**Pseudomonas putida gloB (Hydroxyacylglutathione hydrolase) [Q88FF3]**

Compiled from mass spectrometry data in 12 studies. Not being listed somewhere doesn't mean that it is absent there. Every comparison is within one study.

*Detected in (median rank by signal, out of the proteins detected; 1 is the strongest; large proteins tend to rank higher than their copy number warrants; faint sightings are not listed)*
- cultured cells: #1100 of 2100 (12 studies, middle half 940 to 1100)

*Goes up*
- engineered Pseudomonas putida KT2440 strain 2162 cells; gacA deletion vs parent strain: 1.7× (n=4)

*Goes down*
- Pseudomonas putida KT2440 CRISPRi strains engineered for isoprenol production; CRISPRi PP_0368+PP_0751+PP_0813 vs control strain: 2.8× (n=3)